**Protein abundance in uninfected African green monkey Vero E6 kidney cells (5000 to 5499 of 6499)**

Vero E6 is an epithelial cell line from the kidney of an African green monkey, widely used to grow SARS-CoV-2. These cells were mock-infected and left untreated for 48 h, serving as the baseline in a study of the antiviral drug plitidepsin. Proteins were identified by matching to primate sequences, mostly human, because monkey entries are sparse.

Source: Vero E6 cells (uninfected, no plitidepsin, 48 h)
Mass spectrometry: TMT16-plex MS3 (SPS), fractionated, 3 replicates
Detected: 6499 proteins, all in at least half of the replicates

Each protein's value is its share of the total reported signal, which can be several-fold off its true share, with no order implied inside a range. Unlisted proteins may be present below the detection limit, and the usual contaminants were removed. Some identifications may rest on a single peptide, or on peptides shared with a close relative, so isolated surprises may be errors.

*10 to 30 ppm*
A8MWL6 (Putative synaptogyrin-2 like protein); AAR2 (Protein AAR2 homolog) from Macaca fascicularis; ABCB6 (ATP-binding cassette sub-family B member 6); ABCD1 (ATP-binding cassette sub-family D member 1); ABCD4 (Lysosomal cobalamin transporter ABCD4); ACP2 (Lysosomal acid phosphatase); ACSM5 (Acyl-coenzyme A synthetase ACSM5, mitochondrial); ADAMTSL4 (ADAMTS-like protein 4); ADCY6 (Adenylate cyclase type 6); AGFG2 (Arf-GAP domain and FG repeat-containing protein 2); AGPAT3 (1-acyl-sn-glycerol-3-phosphate acyltransferase gamma); AKR7A3 (Aldo-keto reductase family 7 member A3); ANKH (Mineralization regulator ANKH); ANKRD11 (Ankyrin repeat domain-containing protein 11); APH1A (Gamma-secretase subunit APH-1A); ARID5B (AT-rich interactive domain-containing protein 5B); ARMC6 (Armadillo repeat-containing protein 6); ARMC9 (LisH domain-containing protein ARMC9); ASAH1 (Acid ceramidase) from Macaca fascicularis; ASAP3 (Arf-GAP with SH3 domain, ANK repeat and PH domain-containing protein 3); ASH1L (Histone-lysine N-methyltransferase ASH1L); ATE1 (Arginyl-tRNA--protein transferase 1); ATG13 (Autophagy-related protein 13); ATG2A (Autophagy-related protein 2 homolog A); BACH1 (Transcription regulator protein BACH1); BARD1 (BRCA1-associated RING domain protein 1); BHLHE40 (Class E basic helix-loop-helix protein 40) from Pongo abelii; BLNK (B-cell linker protein); BLOC1S3 (Biogenesis of lysosome-related organelles complex 1 subunit 3).
BLTP1 (Bridge-like lipid transfer protein family member 1); BRMS1 (Breast cancer metastasis-suppressor 1); C4B/C4A (Complement C4-B); CACNA2D1 (Voltage-dependent calcium channel subunit alpha-2/delta-1); CADM4 (Cell adhesion molecule 4); CAP1 (Adenylyl cyclase-associated protein 1); CAP1 (Adenylyl cyclase-associated protein 1) from Macaca fascicularis; CAPS (Calcyphosin); CARD10 (Caspase recruitment domain-containing protein 10); CAV2 (Caveolin-2) from Chlorocebus sabaeus; CCDC43 (Coiled-coil domain-containing protein 43); CCDC8 (Coiled-coil domain-containing protein 8); CCDC92 (Coiled-coil domain-containing protein 92); CCNDBP1 (Cyclin-D1-binding protein 1); CD47 (Leukocyte surface antigen CD47); CDC45 (Cell division control protein 45 homolog); CDK1 (Cyclin-dependent kinase 1); CDK5RAP2 (CDK5 regulatory subunit-associated protein 2); CDKL5 (Cyclin-dependent kinase-like 5); CDR2 (Cerebellar degeneration-related protein 2); CENPI (Centromere protein I); CEP152 (Centrosomal protein of 152 kDa); CEP192 (Centrosomal protein of 192 kDa); CEP290 (Centrosomal protein of 290 kDa); CHML (Rab proteins geranylgeranyltransferase component A 2); CIAO2A (Cytosolic iron-sulfur assembly component 2A); CNNM2 (Metal transporter CNNM2); CNOT6 (CCR4-NOT transcription complex subunit 6); COA6 (Cytochrome c oxidase assembly factor 6 homolog).
COLEC12 (Collectin-12); COMMD10 (COMM domain-containing protein 10); COMMD2 (COMM domain-containing protein 2); COPZ1 (Coatomer subunit zeta-1); CPLX1 (Complexin-1); CRABP1 (Cellular retinoic acid-binding protein 1); CUL9 (Cullin-9); CXXC1 (CXXC-type zinc finger protein 1); DENND6A (Protein DENND6A); DGKQ (Diacylglycerol kinase theta); DLGAP5 (Disks large-associated protein 5); DOHH (Deoxyhypusine hydroxylase); DOP1A (Protein DOP1A); DPP4 (Dipeptidyl peptidase 4); DPY19L1 (Protein C-mannosyl-transferase DPY19L1); DSN1 (Kinetochore-associated protein DSN1 homolog); DTD1 (D-aminoacyl-tRNA deacylase 1); DTX3L (E3 ubiquitin-protein ligase DTX3L); ECI2 (Enoyl-CoA delta isomerase 2); ECT2 (Protein ECT2); EEF2K (Eukaryotic elongation factor 2 kinase); ELL (RNA polymerase II elongation factor ELL); EMC10 (ER membrane protein complex subunit 10); EMC6 (ER membrane protein complex subunit 6); EPC2 (Enhancer of polycomb homolog 2); ERO1B (ERO1-like protein beta); EVL (Ena/VASP-like protein); FAM118A (Protein FAM118A); FAM98A (Protein FAM98A).
FARSA (Phenylalanine--tRNA ligase alpha subunit); FAS (Tumor necrosis factor receptor superfamily member 6) from Macaca nemestrina; FOSL2 (Fos-related antigen 2); FSAF1 (40S small subunit processome assembly factor 1); FUT8 (Alpha-(1,6)-fucosyltransferase); GABARAPL2 (Gamma-aminobutyric acid receptor-associated protein-like 2); GHDC (GH3 domain-containing protein); GINS1 (DNA replication complex GINS protein PSF1); GLB1 (Beta-galactosidase); GLE1 (mRNA export factor GLE1) from Pongo abelii; GLIPR2 (Golgi-associated plant pathogenesis-related protein 1); GNG12 (Guanine nucleotide-binding protein G(I)/G(S)/G(O) subunit gamma-12); GOLGA7 (Golgin subfamily A member 7); GPR180 (Integral membrane protein GPR180); GPRC5C (G-protein coupled receptor family C group 5 member C); GPT2 (Alanine aminotransferase 2); GSDMD (Gasdermin-D); GUF1 (Translation factor GUF1, mitochondrial); H3-3A (Histone H3.3); HABP4 (Intracellular hyaluronan-binding protein 4); HAUS8 (HAUS augmin-like complex subunit 8); HDAC8 (Histone deacetylase 8); HEBP1 (Heme-binding protein 1); HMG20B (SWI/SNF-related matrix-associated actin-dependent regulator of chromatin subfamily E member 1-related); HMGN5 (High mobility group nucleosome-binding domain-containing protein 5); HPS3 (BLOC-2 complex member HPS3); IFT56 (Intraflagellar transport protein 56); IGFBP2 (Insulin-like growth factor-binding protein 2); IGSF8 (Immunoglobulin superfamily member 8).
ING1 (Inhibitor of growth protein 1); ING4 (Inhibitor of growth protein 4); INHBA (Inhibin beta A chain); INPP5F (Phosphatidylinositide phosphatase SAC2); IQCE (IQ domain-containing protein E); IRF9 (Interferon regulatory factor 9); ITFG1 (T-cell immunomodulatory protein); JADE2 (E3 ubiquitin-protein ligase Jade-2); JMY (Junction-mediating and -regulatory protein); JUND (Transcription factor JunD); KAT2B (Histone acetyltransferase KAT2B); KATNIP (Katanin-interacting protein); KCTD3 (BTB/POZ domain-containing protein KCTD3); KHDC4 (KH homology domain-containing protein 4); KIF20A (Kinesin-like protein KIF20A); KLHL13 (Kelch-like protein 13); KMT2C (Histone-lysine N-methyltransferase 2C); KMT2E (Inactive histone-lysine N-methyltransferase 2E); L3MBTL3 (Lethal(3)malignant brain tumor-like protein 3); LENG1 (Leukocyte receptor cluster member 1); LIG4 (DNA ligase 4); LIN54 (Protein lin-54 homolog); LRIF1 (Ligand-dependent nuclear receptor-interacting factor 1); LRRC20 (Leucine-rich repeat-containing protein 20); LRRC8C (Volume-regulated anion channel subunit LRRC8C); MAGI1 (Membrane-associated guanylate kinase, WW and PDZ domain-containing protein 1); MANEA (Glycoprotein endo-alpha-1,2-mannosidase); MAP2K6 (Dual specificity mitogen-activated protein kinase kinase 6); MCRIP1 (Mapk-regulated corepressor-interacting protein 1).
MEA1 (Male-enhanced antigen 1); MED13 (Mediator of RNA polymerase II transcription subunit 13); MED17 (Mediator of RNA polymerase II transcription subunit 17); MFF (Mitochondrial fission factor); MINDY3 (Ubiquitin carboxyl-terminal hydrolase MINDY-3); MITF (Microphthalmia-associated transcription factor); MLLT6 (Protein AF-17); MTERF4 (Transcription termination factor 4, mitochondrial); MTFP1 (Mitochondrial fission process protein 1); MTR (Methionine synthase); MYF6 (Myogenic factor 6); MYORG (Myogenesis-regulating glycosidase); NBN (Nibrin); NCAM1 (Neural cell adhesion molecule 1); NDUFA5 (NADH dehydrogenase [ubiquinone] 1 alpha subcomplex subunit 5) from Gorilla gorilla; NEK6 (Serine/threonine-protein kinase Nek6); NEMP1 (Nuclear envelope integral membrane protein 1); NOL12 (Nucleolar protein 12); NOP9 (Nucleolar protein 9); NOXA1 (NADPH oxidase activator 1); NPHP1 (Nephrocystin-1); NRBF2 (Nuclear receptor-binding factor 2); NUAK2 (NUAK family SNF1-like kinase 2); NUDT11 (Diphosphoinositol polyphosphate phosphohydrolase 3-beta); OCLN (Occludin) from Pongo abelii; ODF2 (Outer dense fiber protein 2); ORC1 (Origin recognition complex subunit 1); ORC2 (Origin recognition complex subunit 2); OSBPL2 (Oxysterol-binding protein-related protein 2).
PDK2 ([Pyruvate dehydrogenase (acetyl-transferring)] kinase isozyme 2, mitochondrial); PIEZO1 (Piezo-type mechanosensitive ion channel component 1); PIGB (GPI alpha-1,2-mannosyltransferase 3); PLA2G15 (Lysosomal phospholipase A and acyltransferase); PLEKHG4 (Puratrophin-1); POLR3F (DNA-directed RNA polymerase III subunit RPC6); POLR3H (DNA-directed RNA polymerase III subunit RPC8); PON2 (Serum paraoxonase/arylesterase 2); PPIC (Peptidyl-prolyl cis-trans isomerase C); PPM1D (Protein phosphatase 1D); PPP2R5C (Serine/threonine-protein phosphatase 2A 56 kDa regulatory subunit gamma isoform); PPP6R1 (Serine/threonine-protein phosphatase 6 regulatory subunit 1); PRDX6 (Peroxiredoxin-6); PRDX6 (Peroxiredoxin-6) from Macaca fascicularis; PRKCG (Protein kinase C gamma type); PRR36 (Proline-rich protein 36); PTCD1 (Pentatricopeptide repeat-containing protein 1, mitochondrial) from Pongo abelii; QPCTL (Glutaminyl-peptide cyclotransferase-like protein); RAB11B (Ras-related protein Rab-11B); RAB12 (Ras-related protein Rab-12); RAB20 (Ras-related protein Rab-20); RAB27A (Ras-related protein Rab-27A); RC3H2 (Roquin-2); RECQL4 (ATP-dependent DNA helicase Q4); RIOK2 (Serine/threonine-protein kinase RIO2); RNF146 (E3 ubiquitin-protein ligase RNF146); RPGR (X-linked retinitis pigmentosa GTPase regulator); RSPRY1 (RING finger and SPRY domain-containing protein 1) from Pongo abelii; RYBP (RING1 and YY1-binding protein).
SARAF (Store-operated calcium entry-associated regulatory factor) from Pongo abelii; SCAF1 (Splicing factor, arginine/serine-rich 19); SCLY (Selenocysteine lyase); SEMA4B (Semaphorin-4B); SEMA6A (Semaphorin-6A); SEPTIN6 (Septin-6); SESN2 (Sestrin-2); SH3BP2 (SH3 domain-binding protein 2); SLC25A17 (Peroxisomal membrane protein PMP34); SLC25A20 (Mitochondrial carnitine/acylcarnitine carrier protein); SLC25A36 (Solute carrier family 25 member 36); SLC35E1 (Solute carrier family 35 member E1); SLC7A5 (Large neutral amino acids transporter small subunit 1); SMAD3 (Mothers against decapentaplegic homolog 3); SMIM20 (Small integral membrane protein 20); SMPD2 (Sphingomyelin phosphodiesterase 2); SMPD3 (Sphingomyelin phosphodiesterase 3); SOX6 (Transcription factor SOX-6); SPINDOC (Spindlin interactor and repressor of chromatin-binding protein); SPOUT1 (28S rRNA (uridine-N(3))-methyltransferase); SRBD1 (S1 RNA-binding domain-containing protein 1); SREBF2 (Sterol regulatory element-binding protein 2); SRR (Serine racemase); SRSF8 (Serine/arginine-rich splicing factor 8); ST3GAL1 (CMP-N-acetylneuraminate-beta-galactosamide-alpha-2,3-sialyltransferase 1); STK11 (Serine/threonine-protein kinase STK11); STK32C (Serine/threonine-protein kinase 32C); SUFU (Suppressor of fused homolog); SVIP (Small VCP/p97-interacting protein).
SYTL4 (Synaptotagmin-like protein 4); TAOK2 (Serine/threonine-protein kinase TAO2); TAP2 (Antigen peptide transporter 2); TBPL1 (TATA box-binding protein-like 1); TEX264 (Testis-expressed protein 264); TGFB1I1 (Transforming growth factor beta-1-induced transcript 1 protein); TGFBR1 (TGF-beta receptor type-1); THAP12 (52 kDa repressor of the inhibitor of the protein kinase); TIMM22 (Mitochondrial import inner membrane translocase subunit Tim22); TJAP1 (Tight junction-associated protein 1); TMA7 (Translation machinery-associated protein 7); TMEM11 (Transmembrane protein 11, mitochondrial); TMEM131 (Transmembrane protein 131); TMEM160 (Transmembrane protein 160); TMEM259 (Membralin); TMEM263 (Transmembrane protein 263); TMEM63A (Mechanosensitive cation channel TMEM63A); TMEM65 (Transmembrane protein 65); TMEM87B (Transmembrane protein 87B); TMEM9 (Proton-transporting V-type ATPase complex assembly regulator TMEM9); TPD52L2 (Tumor protein D54); TPRG1L (Tumor protein p63-regulated gene 1-like protein); TRADD (Tumor necrosis factor receptor type 1-associated DEATH domain protein); TRAF3IP1 (TRAF3-interacting protein 1); TRAPPC13 (Trafficking protein particle complex subunit 13); TRPM4 (Transient receptor potential cation channel subfamily M member 4); TRPT1 (tRNA 2'-phosphotransferase 1); TTC13 (Tetratricopeptide repeat protein 13); TTF1 (Transcription termination factor 1).
TUBGCP5 (Gamma-tubulin complex component 5); UBE2B (Ubiquitin-conjugating enzyme E2 B); UBE2D1/UBE2D4 (Ubiquitin-conjugating enzyme E2 D1); UBE2G2 (Ubiquitin-conjugating enzyme E2 G2); UBP1 (Upstream-binding protein 1); UBR7 (Putative E3 ubiquitin-protein ligase UBR7); UGCG (Ceramide glucosyltransferase); USP28 (Ubiquitin carboxyl-terminal hydrolase 28); USP6NL (USP6 N-terminal-like protein); VAV3 (Guanine nucleotide exchange factor VAV3); VRK3 (Serine/threonine-protein kinase VRK3); WASHC3 (WASH complex subunit 3); YDJC (Carbohydrate deacetylase); YIF1A (Protein YIF1A); YIPF3 (Protein YIPF3); YRDC (Threonylcarbamoyl-AMP synthase); ZBTB20 (Zinc finger and BTB domain-containing protein 20); ZFAND5 (AN1-type zinc finger protein 5); ZKSCAN8 (Zinc finger protein with KRAB and SCAN domains 8); ZMIZ1 (Zinc finger MIZ domain-containing protein 1); ZMYND11 (Zinc finger MYND domain-containing protein 11); ZNF106 (Zinc finger protein 106); ZNF451 (E3 SUMO-protein ligase ZNF451); ZNF462 (Zinc finger protein 462).

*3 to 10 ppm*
ABHD17B (Alpha/beta hydrolase domain-containing protein 17B); ABL1 (Tyrosine-protein kinase ABL1); ACBD5 (Acyl-CoA-binding domain-containing protein 5); ACOX3 (Peroxisomal acyl-coenzyme A oxidase 3); ACTBL2 (Beta-actin-like protein 2); AFG2B (ATPase family gene 2 protein homolog B); AGTPBP1 (Cytosolic carboxypeptidase 1); AHDC1 (Transcription factor Gibbin); ALG13 (UDP-N-acetylglucosamine transferase subunit ALG13); ALMS1 (Centrosome-associated protein ALMS1); ANKRD49 (Ankyrin repeat domain-containing protein 49); ANXA5 (Annexin A5) from Macaca fascicularis; AQP1 (Aquaporin-1) from Pongo abelii; ASCC1 (Activating signal cointegrator 1 complex subunit 1); ASF1A (Histone chaperone ASF1A); ASMTL (Probable bifunctional dTTP/UTP pyrophosphatase/methyltransferase protein).
ASXL2 (Putative Polycomb group protein ASXL2); ATP10D (Phospholipid-transporting ATPase VD); ATP5MK (ATP synthase F(0) complex subunit k, mitochondrial); ATP7B (Copper-transporting ATPase 2); B3GALT6 (Beta-1,3-galactosyltransferase 6); BAK1 (Bcl-2 homologous antagonist/killer); BCOR (BCL-6 corepressor); BIVM (Basic immunoglobulin-like variable motif-containing protein); BLOC1S2 (Biogenesis of lysosome-related organelles complex 1 subunit 2) from Macaca fascicularis; BMI1 (Polycomb complex protein BMI-1); BTBD16 (BTB/POZ domain-containing protein 16) from Macaca fascicularis; C11orf54 (Ester hydrolase C11orf54); C18orf21 (UPF0711 protein C18orf21); C1orf122 (Uncharacterized protein C1orf122); C7orf25 (UPF0415 protein C7orf25); CCDC127 (Coiled-coil domain-containing protein 127).
CCT6B (T-complex protein 1 subunit zeta-2); CD81 (CD81 antigen) from Chlorocebus sabaeus; CDC20 (Cell division cycle protein 20 homolog); CENPM (Centromere protein M); CEP95 (Centrosomal protein of 95 kDa); CERS5 (Ceramide synthase 5); CHDH (Choline dehydrogenase, mitochondrial); CHPT1 (Cholinephosphotransferase 1); CLGN (Calmegin); CLIP4 (CAP-Gly domain-containing linker protein 4); CNKSR2 (Connector enhancer of kinase suppressor of ras 2); CNOT8 (CCR4-NOT transcription complex subunit 8); COX8A (Cytochrome c oxidase subunit 8A, mitochondrial) from Macaca fascicularis; CRTC2 (CREB-regulated transcription coactivator 2); CRYBG3 (Very large A-kinase anchor protein); CSNK1E (Casein kinase I isoform epsilon).
CTIF (CBP80/20-dependent translation initiation factor); CYBRD1 (Plasma membrane ascorbate-dependent reductase CYBRD1) from Pongo abelii; DAXX (Death domain-associated protein 6) from Chlorocebus sabaeus; DDX28 (Probable ATP-dependent RNA helicase DDX28); DENND4A (C-myc promoter-binding protein); DENND5A (DENN domain-containing protein 5A); DERPC (Decreased expression in renal and prostate cancer protein); DGCR8 (Microprocessor complex subunit DGCR8); DHX16 (Pre-mRNA-splicing factor ATP-dependent RNA helicase DHX16) from Pan troglodytes; DMTN (Dematin); DNAJC16 (DnaJ homolog subfamily C member 16); DNAJC25 (DnaJ homolog subfamily C member 25); DOCK11 (Dedicator of cytokinesis protein 11); DPH1 (2-(3-amino-3-carboxypropyl)histidine synthase subunit 1); DPH2 (2-(3-amino-3-carboxypropyl)histidine synthase subunit 2); DPH5 (Diphthine methyl ester synthase).
DTX3 (Probable E3 ubiquitin-protein ligase DTX3); E2F4 (Transcription factor E2F4); EEF1AKMT4-ECE2 (EEF1AKMT4-ECE2 readthrough transcript protein); EIF5A2 (Eukaryotic translation initiation factor 5A-2); ELAPOR2 (Endosome/lysosome-associated apoptosis and autophagy regulator family member 2); ENTPD5 (Nucleoside diphosphate phosphatase ENTPD5); ENY2 (Transcription and mRNA export factor ENY2); EPC1 (Enhancer of polycomb homolog 1); EPS8L2 (Epidermal growth factor receptor kinase substrate 8-like protein 2); ERF (ETS domain-containing transcription factor ERF); EVA1A (Protein eva-1 homolog A); EYA3 (Protein phosphatase EYA3); EZH2 (Histone-lysine N-methyltransferase EZH2); FAAH (Fatty-acid amide hydrolase 1); FHIP1B (FHF complex subunit HOOK-interacting protein 1B); FHL3 (Four and a half LIM domains protein 3).
FKRP (Ribitol 5-phosphate transferase FKRP); FLYWCH2 (FLYWCH family member 2); GABARAPL1 (Gamma-aminobutyric acid receptor-associated protein-like 1); GANC (Neutral alpha-glucosidase C); GCFC2 (Intron Large complex component GCFC2); GID8 (Glucose-induced degradation protein 8 homolog); GLMN (Glomulin); GNA12 (Guanine nucleotide-binding protein subunit alpha-12); GPRC5B (G-protein coupled receptor family C group 5 member B); GSPT2 (Eukaryotic peptide chain release factor GTP-binding subunit ERF3B); HAUS4 (HAUS augmin-like complex subunit 4); IFT80 (Intraflagellar transport protein 80 homolog); INCENP (Inner centromere protein); INTS14 (Integrator complex subunit 14); ISOC1 (Isochorismatase domain-containing protein 1); ITFG2 (KICSTOR complex protein ITFG2).
KIF12 (Kinesin-like protein KIF12); KMT2B (Histone-lysine N-methyltransferase 2B); KYAT1 (Kynurenine--oxoglutarate transaminase 1); L1CAM (Neural cell adhesion molecule L1); LATS1 (Serine/threonine-protein kinase LATS1); LLGL2 (LLGL scribble cell polarity complex component 2); LPGAT1 (Acyl-CoA:lysophosphatidylglycerol acyltransferase 1); LRRC49 (Leucine-rich repeat-containing protein 49); LSM14B (Protein LSM14 homolog B); MAD2L2 (Mitotic spindle assembly checkpoint protein MAD2B); MADD (MAP kinase-activating death domain protein); MBTPS2 (Membrane-bound transcription factor site-2 protease); MED20 (Mediator of RNA polymerase II transcription subunit 20); MED31 (Mediator of RNA polymerase II transcription subunit 31); MGAT2 (Alpha-1,6-mannosyl-glycoprotein 2-beta-N-acetylglucosaminyltransferase); MICALL2 (MICAL-like protein 2).
MITD1 (MIT domain-containing protein 1); MMGT1 (ER membrane protein complex subunit 5); MOCS1 (Molybdenum cofactor biosynthesis protein 1); MOXD1 (DBH-like monooxygenase protein 1); MRPS34 (Small ribosomal subunit protein mS34); MTA3 (Metastasis-associated protein MTA3); MTFMT (Methionyl-tRNA formyltransferase, mitochondrial); MTO1 (5-taurinomethyluridine-[tRNA] synthase subunit MTO1, mitochondrial) from Macaca fascicularis; MUS81 (Structure-specific endonuclease subunit MUS81); NADSYN1 (Glutamine-dependent NAD(+) synthetase) from Macaca fascicularis; NCOA3 (Nuclear receptor coactivator 3); NDUFS4 (NADH dehydrogenase [ubiquinone] iron-sulfur protein 4, mitochondrial) from Pongo abelii; NEIL1 (Endonuclease 8-like 1); NKAP (NF-kappa-B-activating protein); NLGN1 (Neuroligin-1); NME2P1 (Putative nucleoside diphosphate kinase).
NPRL2 (GATOR1 complex protein NPRL2); NSMCE4A (Non-structural maintenance of chromosomes element 4 homolog A); NSUN4 (5-cytosine rRNA methyltransferase NSUN4); OFD1 (Centriole and centriolar satellite protein OFD1); OSBPL7 (Oxysterol-binding protein-related protein 7); PAM16 (Mitochondrial import inner membrane translocase subunit TIM16); PARP2 (Poly [ADP-ribose] polymerase 2); PATZ1 (POZ-, AT hook-, and zinc finger-containing protein 1); PCDH1 (Protocadherin-1); PCYOX1L (Prenylcysteine oxidase 1-like); PEX10 (Peroxisome biogenesis factor 10) from Macaca fascicularis; PHC3 (Polyhomeotic-like protein 3); PICK1 (PRKCA-binding protein); PIK3C2B (Phosphatidylinositol 4-phosphate 3-kinase C2 domain-containing subunit beta); PITPNC1 (Cytoplasmic phosphatidylinositol transfer protein 1); PLSCR1 (Phospholipid scramblase 1).
POLR1D (DNA-directed RNA polymerases I and III subunit RPAC2); POLR2K (DNA-directed RNA polymerases I, II, and III subunit RPABC4); PPP1R13B (Apoptosis-stimulating of p53 protein 1); PRAF2 (PRA1 family protein 2); PRKACB (cAMP-dependent protein kinase catalytic subunit beta); PRKD3 (Serine/threonine-protein kinase D3); PRR5 (Proline-rich protein 5); PSMG1 (Proteasome assembly chaperone 1) from Papio anubis; RAB30 (Ras-related protein Rab-30); RABL2B/RABL2A (Rab-like protein 2B); RASGRP3 (Ras guanyl-releasing protein 3); RASSF7 (Ras association domain-containing protein 7); RBFA (Putative ribosome-binding factor A, mitochondrial); RBM7 (RNA-binding protein 7); RCHY1 (RING finger and CHY zinc finger domain-containing protein 1); RFX3/RFX2 (Transcription factor RFX3).
RNASEH1 (Ribonuclease H1); RNF10 (E3 ubiquitin-protein ligase RNF10); RPP38 (Ribonuclease P protein subunit p38); S100A9 (Protein S100-A9); SALL2 (Sal-like protein 2); SELENBP1 (Methanethiol oxidase) from Pongo abelii; SEPTIN2 (Septin-2); SESTD1 (SEC14 domain and spectrin repeat-containing protein 1); SH2D4A (SH2 domain-containing protein 4A); SHROOM3 (Protein Shroom3); SIK2 (Serine/threonine-protein kinase SIK2); SIRT7 (NAD-dependent protein deacetylase sirtuin-7); SLC25A51 (Mitochondrial nicotinamide adenine dinucleotide transporter SLC25A51); SLC7A6OS (Probable RNA polymerase II nuclear localization protein SLC7A6OS); SLIRP (SRA stem-loop-interacting RNA-binding protein, mitochondrial); SMARCD3 (SWI/SNF-related matrix-associated actin-dependent regulator of chromatin subfamily D member 3).
SMYD2 (N-lysine methyltransferase SMYD2); SNRPF (Small nuclear ribonucleoprotein F); SP100 (Nuclear autoantigen Sp-100); SPRY2 (Protein sprouty homolog 2) from Chlorocebus sabaeus; SSR3 (Translocon-associated protein subunit gamma); SUPT4H1 (Transcription elongation factor SPT4); TAFAZZIN (Tafazzin) from Erythrocebus patas; TBCEL (Tubulin-specific chaperone cofactor E-like protein); TFE3 (Transcription factor E3); TLR2 (Toll-like receptor 2) from Gorilla gorilla; TNRC6A (Trinucleotide repeat-containing gene 6A protein); TRAF4 (TNF receptor-associated factor 4); TRIM14 (Tripartite motif-containing protein 14); TRMT13 (tRNA:m(4)X modification enzyme TRM13 homolog); TSC22D4 (TSC22 domain family protein 4); TSEN54 (tRNA-splicing endonuclease subunit Sen54).
TSPAN31 (Tetraspanin-31); TTC9 (Tetratricopeptide repeat protein 9A); TUFT1 (Tuftelin); TYMS (Thymidylate synthase); UBE3B (Ubiquitin-protein ligase E3B); UBIAD1 (UbiA prenyltransferase domain-containing protein 1); UCK1 (Uridine-cytidine kinase 1); VPS9D1 (VPS9 domain-containing protein 1); WASF1 (Actin-binding protein WASF1); WDR41 (WD repeat-containing protein 41); WLS (Protein wntless homolog); WWC3 (Protein WWC3); XPR1 (Solute carrier family 53 member 1); ZEB1 (Zinc finger E-box-binding homeobox 1); ZFHX3 (Zinc finger homeobox protein 3); ZMIZ2 (Zinc finger MIZ domain-containing protein 2).
ZNF3 (Zinc finger protein 3); ZNF385B (Zinc finger protein 385B); ZNF503 (Zinc finger protein 503); ZNF595 (Zinc finger protein 595); ZNHIT6 (Box C/D snoRNA protein 1); ZSCAN26 (Zinc finger and SCAN domain-containing protein 26); ZYG11B (Protein zyg-11 homolog B).